== Zdhhc7 Palmitoyltransferase ZDHHC7 in Mus musculus ==

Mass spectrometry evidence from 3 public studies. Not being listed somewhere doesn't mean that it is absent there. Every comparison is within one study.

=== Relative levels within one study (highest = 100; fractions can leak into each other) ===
  morula 100, 8-cell embryo 91, 4-cell embryo 70

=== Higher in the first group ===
  membrane fraction of bone marrow cells from INR leukemic mice co-cultured with bone marrow endothelial cells; Compound 27 Elovl1 inhibitor (7 days) vs vehicle: 1.5-fold (n=3)

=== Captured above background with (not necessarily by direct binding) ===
  streptavidin pull-downs from L3-L5 dorsal root ganglia of adult mice fed biotin water; Advillin-Cre TurboID vs Cre-negative control, both given biotin water: quantified only in TurboID neurons (n=8)